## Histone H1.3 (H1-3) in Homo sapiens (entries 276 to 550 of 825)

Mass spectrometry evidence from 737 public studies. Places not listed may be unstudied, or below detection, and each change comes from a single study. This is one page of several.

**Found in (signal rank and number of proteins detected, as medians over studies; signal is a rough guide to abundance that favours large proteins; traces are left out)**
high-grade glioma: #950 of 4600 (1 study)
SK-N-BE(2) cells (Homo sapiens with Human alphaherpesvirus 3): #1100 of 5600 (1 study)
WPMY-1 cells: #780 of 3100 (1 study)
pericytes: #1200 of 6500 (1 study)
glioblastoma cells: #990 of 4700 (4 studies, 500 to 1500)
stem cell-derived cerebral organoids: #1100 of 5600 (1 study)
SK-N-BE(2) cells: #1200 of 6600 (2 studies, 880 to 1500)
AC16 cells (Homo sapiens with Severe acute respiratory syndrome coronavirus 2): #960 of 4400 (1 study)
OCI-AML3 cells: #980 of 4500 (2 studies, 770 to 1200)
OVCAR-8 cells: #980 of 4400 (2 studies, 840 to 1100)
HFE cells: #600 of 1700 (1 study)
neutrophils: #820 of 3100 (4 studies, 270 to 1700)
colorectal tumor: #1100 of 5100 (2 studies, 6 to 2100)
iPSC-derived endothelial cells: #1200 of 6700 (1 study)
SK-N-SH cells: #870 of 3300 (1 study)
peripheral blood leukemia cells: #1100 of 5500 (1 study)
astrocytes (Homo sapiens with Severe acute respiratory syndrome coronavirus 2): #1100 of 5600 (1 study)
HUVEC-CS cells: #1200 of 5900 (1 study)
SK-N-SH cells (Homo sapiens with West Nile virus): #870 of 3200 (1 study)
lung tumor: #1100 of 5300 (2 studies, 1100 to 1200)
activated CD4+ T cells: #920 of 3400 (1 study)
meningioma: #510 of 1100 (1 study)
colon submucosa/wall: #860 of 3000 (1 study)
HFFF-TERT fibroblasts (Homo sapiens with human cytomegalovirus): #1200 of 5800 (1 study)
glioblastoma stem cells: #780 of 2500 (1 study)
IMR-90 cells: #1400 of 7500 (1 study)
glioblastoma tumor: #920 of 3100 (1 study)
differentiated neural progenitor cells: #1300 of 5900 (1 study)
ovarian clear cell carcinoma cells: #1300 of 6100 (1 study)
CD34+ bone marrow cells: #1100 of 4100 (1 study)
OPM-2 cells: #1500 of 8100 (1 study)
distal colon: #660 of 1600 (1 study)
MDA-MB-415 cells: #1100 of 4000 (1 study)
SK-MEL-28 cells: #940 of 3100 (1 study)
Capan-2 cells: #1200 of 4900 (1 study)
tear fluid: #970 of 3200 (2 studies, 150 to 1800)
rectal cancer: #1100 of 4000 (1 study)
colorectal adenoma: #1200 of 5200 (2 studies, 360 to 2100)
SW480 cells: #1500 of 7900 (3 studies, 33 to 1600)
LOUCY cells: #1100 of 3600 (1 study)
HPAF-II cells: #1200 of 4900 (1 study)
saliva: #610 of 1200 (1 study)
MM.1S cells: #1400 of 5900 (5 studies, 75 to 1500)
testis: #1300 of 5700 (1 study)
MOLT-4 cells: #1300 of 5600 (2 studies, 360 to 2300)
melanoma: #1400 of 6100 (2 studies, 25 to 2800)
proximal colon: #710 of 1600 (1 study)
frontal cortex: #1100 of 3700 (3 studies, 330 to 1300)
HCC1937 cells: #1200 of 4100 (1 study)
U1 cells (Homo sapiens with Human immunodeficiency virus 1): #1500 of 6400 (1 study)
PL-21 cells: #1400 of 5700 (1 study)
fibroblastic foci: #950 of 2700 (1 study)
RH36 cells: #1200 of 4300 (1 study)
NCI-H1975 cells: #1600 of 7900 (1 study)
MIA PaCa-2 cells: #1400 of 6100 (6 studies, 310 to 2400)
Calu-3 cells (Homo sapiens with Severe acute respiratory syndrome coronavirus 2): #1600 of 7400 (2 studies, 650 to 2500)
terminal ileum: #730 of 1500 (1 study)
EOL-1 cells: #1400 of 5900 (1 study)
KM12L4a cells: #1400 of 5600 (1 study)
BJ-5ta cells: #1500 of 6400 (1 study)
ES-2 cells: #1300 of 4800 (1 study)
iPSC-derived macrophages: #1500 of 6100 (2 studies, 1400 to 1600)
PC-3 and PC-3M cells: #990 of 2600 (1 study)
UT-7 cells: #1500 of 5900 (1 study)
HSB-2 cells: #1100 of 3300 (1 study)
iPSC-derived astrocytes: #1600 of 6900 (2 studies, 1600 to 1700)
NB1 cells: #1800 of 8300 (2 studies, 9 to 3500)
NCI-H1650 cells: #1100 of 3300 (1 study)
differentiated SH-SY5Y cells: #720 of 1300 (1 study)
T-REx-293 cells: #1700 of 7100 (2 studies, 740 to 2600)
Kasumi-1 cells: #1300 of 4500 (2 studies, 890 to 1800)
T cells: #1400 of 5100 (3 studies, 40 to 3200)
NCI-H1568 cells: #1700 of 7200 (1 study)
EA.hy926 cells: #1800 of 7900 (2 studies, 1700 to 1800)
synovial fibroblasts: #720 of 1300 (2 studies, 54 to 1400)
SUP-T1 cells: #1100 of 3100 (1 study)
293T cells (Homo sapiens with Severe acute respiratory syndrome coronavirus 2): #1800 of 7600 (1 study)
BT12 cells: #1000 of 2400 (1 study)
NUGC cells: #990 of 2200 (1 study)
microglia: #1800 of 7200 (1 study)
differentiated neurons: #1200 of 3200 (1 study)
SKM-1 cells: #1600 of 6000 (1 study)
small airway: #1100 of 2600 (1 study)
cortical organoids: #1500 of 4800 (3 studies, 1200 to 3200)
OECM-1 cells: #1800 of 6700 (1 study)
PSN1 cells: #2000 of 8900 (1 study)
iPSC-derived neuronal cells: #1900 of 7600 (1 study)
sonicate fluid: #1100 of 2700 (1 study)
SK-N-SH cells (Homo sapiens with Severe acute respiratory syndrome coronavirus 2): #1500 of 4600 (1 study)
293T cells: #1900 of 7600 (1 study)
heart: #1200 of 2800 (5 studies, 180 to 2300)
Huh7 cells (Homo sapiens with MERS coronavirus): #1800 of 6900 (1 study)
COR-L24 cells: #2000 of 8500 (1 study)
iPSC-derived neurons: #1800 of 6800 (4 studies, 490 to 2600)
cortical neurons: #1100 of 2200 (1 study)
bone marrow mesenchymal stem cells: #1900 of 7100 (1 study)
ME-1 cells: #1800 of 5800 (1 study)
mesenchymal stem cells: #2000 of 7200 (2 studies, 200 to 3800)
HEL cells: #1700 of 5500 (1 study)
HSMM-C3 cells: #1500 of 4100 (1 study)
SU.86.86 cells: #2100 of 7900 (1 study)
pancreatic neuroendocrine neoplasm: #2000 of 7000 (1 study)
A431 cells: #2200 of 7900 (3 studies, 1100 to 3300)
gingival fibroblasts (Homo sapiens with Human alphaherpesvirus 1): #1800 of 5200 (1 study)
cerebellum: #1500 of 3800 (3 studies, 30 to 1600)
astrocytes: #1900 of 5600 (1 study)
bone marrow plasma cells: #1800 of 4900 (2 studies, 590 to 2900)
Calu-3 cells: #2200 of 7400 (1 study)
CD4+CCR6+ T cells: #1800 of 5000 (1 study)
renal proximal tubular epithelial cells: #2200 of 7500 (1 study)
Huh1 cells: #1900 of 5900 (2 studies, 620 to 3200)
Huh7 cells: #2100 of 7200 (4 studies, 980 to 2800)
honeycomb cyst airway: #1500 of 3500 (1 study)
renal proximal tubular epithelial cells (Homo sapiens with BK polyomavirus): #2200 of 7500 (1 study)
BPH1 cells: #1000 of 1600 (1 study)
foreskin fibroblasts: #2200 of 7200 (1 study)
SK-MEL-147 cells: #2300 of 8000 (1 study)
SKOV3-IP1 cells: #2100 of 6300 (1 study)
ALL-SIL cells: #1500 of 3300 (1 study)
mammary epithelial and breast cancer cell lines: #1700 of 4300 (1 study)
diffuse intrinsic pontine glioma cells: #1500 of 3300 (1 study)
MM6 cells: #2100 of 5900 (1 study)
SW480 and SW620 cells: #1600 of 3700 (1 study)
Caco-2 cells: #2200 of 6800 (3 studies, 11 to 3300)
MDA-MB-468 cells: #2000 of 5600 (3 studies, 1100 to 2400)
skin organoid epidermis: #2300 of 7100 (1 study)
RMG-1 cells: #1400 of 2500 (1 study)
osteoblasts: #2400 of 7100 (1 study)
U251 cells: #2100 of 5400 (3 studies, 260 to 2600)
HFFF2 cells: #2300 of 6700 (1 study)
cerebral cortex: #1600 of 3300 (2 studies, 80 to 3100)
U-87 MG cells: #1600 of 3000 (3 studies, 110 to 1600)
HPNE cells: #2000 of 4900 (1 study)
adrenal gland: #2000 of 4900 (2 studies, 70 to 4000)
iPSC-derived retinal pigment epithelium: #2500 of 7600 (1 study)
prostate: #1500 of 2500 (1 study)
HFFF-TERT fibroblasts (Homo sapiens with Human betaherpesvirus 5): #2500 of 7000 (2 studies, 1300 to 3700)
urothelial cells: #2600 of 7500 (1 study)
liver sinusoidal endothelial cells: #2500 of 6800 (1 study)
imBMEP-A cells: #1800 of 3500 (1 study)
colon mucosa: #1800 of 3300 (1 study)
Huh7 cells (Homo sapiens with Severe acute respiratory syndrome coronavirus 2): #2700 of 7600 (1 study)
RPTEC/TERT1 cells: #2000 of 4000 (1 study)
liver spheroids: #1900 of 3700 (2 studies, 260 to 3600)
epithelium overlying fibroblastic foci: #1600 of 2500 (1 study)
iPSC-derived astrocytes (Homo sapiens with JC polyomavirus): #2800 of 7600 (1 study)
MRC-5 cells (Homo sapiens with Simian adenovirus Y25 with Severe acute respiratory syndrome coronavirus 2): #2500 of 5900 (1 study)
HK-2 cells (Homo sapiens with Severe acute respiratory syndrome coronavirus 2): #2100 of 4300 (1 study)
left ventricle: #2600 of 6200 (3 studies, 77 to 3300)
WI-38 cells: #1600 of 2500 (1 study)
lung adenocarcinoma cells: #2800 of 7100 (2 studies, 1600 to 4000)
organotypic epidermis: #2700 of 6700 (1 study)
MCF7 and T47D cells: #2900 of 7400 (1 study)
urothelial cells (Homo sapiens with BK polyomavirus): #2900 of 7500 (1 study)
brain microvascular endothelial cells: #2700 of 6500 (2 studies, 260 to 5200)
osteosarcoma cells: #2900 of 7100 (1 study)
lymphoma cell lines: #3300 of 9100 (1 study)
JJN-3 cells: #3200 of 8400 (1 study)
NCI-H929 cells: #3200 of 8500 (1 study)
prefrontal cortex: #2500 of 5100 (2 studies, 780 to 4300)
pancreatic cancer cell lines: #2100 of 3500 (1 study)
MRC-5 cells: #2800 of 5900 (1 study)
N/TERT keratinocytes: #2500 of 4700 (1 study)
internal thoracic artery endothelial cells: #2000 of 3000 (1 study)
urothelial tumor cells: #2300 of 3700 (1 study)
kidney tubules: #2600 of 5000 (1 study)
KGN cells: #2200 of 3500 (1 study)
right atrium: #2800 of 5200 (2 studies, 2400 to 3100)
cancer cell lines: #3200 of 6900 (2 studies, 1800 to 4600)
HMC3 cells: #3500 of 8200 (1 study)
urothelial tumoroids: #2500 of 3800 (1 study)
synovial membrane: #3400 of 7000 (1 study)
kidney cortex: #3200 of 6200 (1 study)
DKFZ-BT66 cells: #3100 of 5700 (1 study)
PANC-1 cells: #3300 of 6600 (5 studies, 250 to 5800)
BeWo b30 cells: #2600 of 4000 (1 study)
mesangial cells: #3400 of 6800 (1 study)
head and neck squamous cell carcinoma tumor: #4000 of 9200 (1 study)
heart left ventricle: #3500 of 6800 (2 studies, 2800 to 4200)
germinal vesicle oocytes: #3400 of 6000 (1 study)
GP2d cells: #3400 of 6200 (1 study)
articular chondrocytes: #3800 of 7200 (1 study)
A-498 cells: #3800 of 7400 (1 study)
AsPC-1 cells: #3800 of 6700 (1 study)
left atrium: #3500 of 5300 (1 study)
MD55A3 cells: #4200 of 7700 (1 study)
HPAC cells: #3800 of 6100 (1 study)
HFF-1 cells (Homo sapiens with Human betaherpesvirus 5): #3500 of 5100 (1 study)
DKFZ-BT40 cells: #3700 of 5600 (1 study)
HepG2 cells: #4400 of 7800 (5 studies, 7 to 5700)
cholangiocytes: #4300 of 7500 (1 study)
peripheral blood AML blasts: #3800 of 5500 (1 study)
OV231 cells: #4400 of 7200 (1 study)
sperm: #4200 of 6300 (2 studies, 2500 to 5900)
VL-17A cells: #4200 of 6100 (1 study)
prostate cancer organoids: #4600 of 7100 (1 study)
liver metastasis: #4600 of 7000 (1 study)
retinal pigment epithelium: #4600 of 7100 (1 study)
cultured breast cell line: #4600 of 6900 (1 study)
hTERT RPE-1 cells: #4900 of 7100 (1 study)
OCI-Ly1 cells: #5500 of 7900 (1 study)
Merkel cell carcinoma xenograft tumor (Homo sapiens with Mus musculus): #7500 of 11000 (1 study)

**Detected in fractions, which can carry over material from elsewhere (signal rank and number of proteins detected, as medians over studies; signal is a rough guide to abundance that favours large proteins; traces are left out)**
SU-DHL-5 cells, chromatin: #8 of 3400 (1 study)
U-87 MG cells, histones: #5 of 320 (1 study)
HEK293 cells, chromatin: #24 of 4500 (1 study)
Jurkat cells, nucleus: #16 of 1900 (1 study)
cingulate gyrus, sarkosyl-insoluble fraction: #13 of 1100 (1 study)
NCCIT cells, membranes: #23 of 3400 (1 study)
HEK293 cells, nucleus: #14 of 1200 (1 study)
naive pluripotent stem cells, chromatin: #42 of 5600 (1 study)
Jurkat cells, extracellular vesicles: #26 of 1600 (1 study)
A549 cells, late endosomes (Homo sapiens with Influenza A virus): #74 of 7200 (1 study)
HaCaT cells, culture medium: #34 of 1300 (1 study)
786-O cells, extracellular vesicles: #29 of 690 (1 study)
K562 cells, lysosomal insoluble fraction: #67 of 3600 (1 study)
A549 cells, early endosomes (Homo sapiens with Influenza A virus): #110 of 7400 (1 study)
REH cells, nucleus: #54 of 1400 (1 study)
spinal microtissues, culture medium: #51 of 830 (1 study)
neuroblastoma tumoroids, culture medium: #66 of 1200 (1 study)
ovary, extracellular matrix-enriched fraction: #32 of 220 (1 study)
HEK293F cells, nucleus: #160 of 5100 (1 study)
dermal fibroblasts, extracellular matrix: #83 of 1400 (1 study)
glioblastoma cells, mitochondria-associated membranes: #220 of 7500 (1 study)
U937 cells, culture medium: #120 of 2100 (1 study)
bronchial epithelial cells, mucus: #170 of 4000 (1 study)
liver, RIPA-soluble fraction: #130 of 2200 (1 study)
fibroblasts, nucleus (Homo sapiens with Murine respirovirus): #250 of 6600 (1 study)
nasal epithelial cells, mucus: #220 of 4000 (1 study)
fibroblasts, nucleus: #290 of 6600 (1 study)
activated naive B cells, organelles: #78 of 470 (1 study)
H3255 cells, culture medium: #110 of 840 (1 study)
liver, RIPA-insoluble fraction: #150 of 1600 (1 study)
HEK293 cells, culture medium: #200 of 2500 (1 study)
RL95-2 cells, extracellular vesicles: #150 of 1400 (1 study)
musculoskeletal amyloidoma, Congo red-positive regions: #70 of 260 (1 study)
placenta, culture medium: #90 of 360 (1 study)
HEK293T cells, microsomes: #390 of 6400 (1 study)
Jurkat cells, SMA-resistant membranes: #190 of 1500 (1 study)
CD4+ T cells, cell surface: #100 of 420 (1 study)
HBEC34-KT cells, culture medium: #360 of 5000 (1 study)
HCC4006 cells, culture medium: #150 of 850 (1 study)
activated naive B cells, cytoplasm: #120 of 560 (1 study)
IMR-90 cells, insoluble fraction: #450 of 7300 (1 study)
KBM-7 cells, chromatin: #300 of 3200 (1 study)
HEK293 cells, exported nanoparticle-condensate complexes: #280 of 2500 (1 study)
HEK293 cells, Sarkosyl-soluble fraction: #320 of 3300 (1 study)
pancreatic cancer cell lines, nucleus: #300 of 2800 (1 study)
wound fluid, peptide fraction (<30 kDa filtrate): #160 of 840 (1 study)
BEAS-2B cells, nucleus: #340 of 3600 (1 study)
dental pulp stem cells, culture medium: #290 of 2300 (1 study)
foreskin fibroblasts, nucleus: #420 of 4500 (1 study)
stem cells from human exfoliated deciduous teeth, culture medium: #290 of 2100 (1 study)
HEK293 cells, polysome fractions 11-20: #310 of 2300 (1 study)
white matter, extracellular vesicles: #410 of 3500 (1 study)
KM12L4a cells, culture medium: #370 of 2700 (1 study)
16HBE14o- cells, extracellular vesicles: #210 of 830 (1 study)
HEK293T cells, REEP5-positive ER membrane vesicles: #440 of 3700 (1 study)
AC16 cells, extracellular vesicles: #350 of 2000 (1 study)
iPSC-derived motor neurons, synaptosomes: #450 of 3300 (1 study)
RPE-1 cells, cell-derived extracellular matrix: #280 of 1200 (1 study)
adipocytes, mitochondria: #360 of 2000 (1 study)
LoVo cells, extracellular vesicles: #370 of 2000 (1 study)
A549 cells, nucleus: #330 of 1500 (1 study)
Huh7 cells, nucleus: #580 of 4200 (1 study)
HCT116 cells, membranes: #460 of 2400 (1 study)
aorta, whole extract: #460 of 2000 (1 study)
bone marrow mesenchymal stromal cells, culture medium: #460 of 1900 (1 study)
HL-60 cells, nucleus: #470 of 1900 (1 study)
neuroblastoma xenograft, plasma membrane: #720 of 4300 (1 study)
aorta, anion exchange late peak: #460 of 1700 (1 study)
KG-1a cells, SMA-resistant membranes: #620 of 2700 (1 study)
iPSC-derived astrocytes, extracellular vesicles (Homo sapiens with JC polyomavirus): #770 of 3600 (1 study)
aorta, heparin cation exchange peak: #560 of 1900 (1 study)
foreskin fibroblasts, cytoplasm: #1100 of 5900 (1 study)
engineered vascular tissue, ECM-enriched extract (guanidine): #1400 of 7800 (1 study)